Paracoccidioides brasiliensis 5-methyltetrahydropteroyltriglutamate--homocysteine S-methyltransferase (PADG_08328)

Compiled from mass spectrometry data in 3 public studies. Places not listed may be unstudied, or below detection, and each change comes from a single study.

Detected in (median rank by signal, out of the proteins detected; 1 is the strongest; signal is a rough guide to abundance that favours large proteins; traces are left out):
- yeast cells [rank 51 of 1200 (1 study)]
- cultured cells [rank 66 of 1000 (2 studies, 29 to 100)]

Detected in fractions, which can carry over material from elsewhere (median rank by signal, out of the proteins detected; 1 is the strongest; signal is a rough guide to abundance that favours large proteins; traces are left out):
- cultured cells, extracellular vesicles [rank 100 of 660 (1 study)]